Sus scrofa Corrinoid adenosyltransferase (MMAB) [F1RIS6]

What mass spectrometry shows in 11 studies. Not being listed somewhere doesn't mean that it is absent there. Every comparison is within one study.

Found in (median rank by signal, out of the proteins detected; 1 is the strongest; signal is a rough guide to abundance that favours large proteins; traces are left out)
  sperm: no. 830 of 1300 (1 study)
  right ventricle: no. 1700 of 5000 (1 study)
  sperm: no. 1000 of 1700 (1 study)
  left ventricle: no. 1800 of 5000 (1 study)
  cerebral cortex: no. 1900 of 4600 (1 study)
  left atrium: no. 2100 of 5200 (1 study)
  liver: no. 1900 of 3700 (2 studies, 1300 to 2600)
  ileum: no. 1900 of 3300 (1 study)
  right atrium: no. 2300 of 5200 (1 study)
  distal colon: no. 2200 of 3200 (1 study)
  longissimus dorsi muscle: no. 3000 of 5100 (1 study)
  anterior pituitary cells: no. 3600 of 6400 (1 study)
  lung: no. 3700 of 6100 (1 study)
  pancreatic ductal organoids: no. 4600 of 8300 (1 study)

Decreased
  longissimus dorsi muscle of large-body Lijiang pigs | 6 months vs 0 months old, large-body Lijiang pigs | 1.7x (n=3)
  longissimus dorsi muscle of small-body Lijiang pigs | 6 months vs 0 months old, small-body Lijiang pigs | 2x (n=3)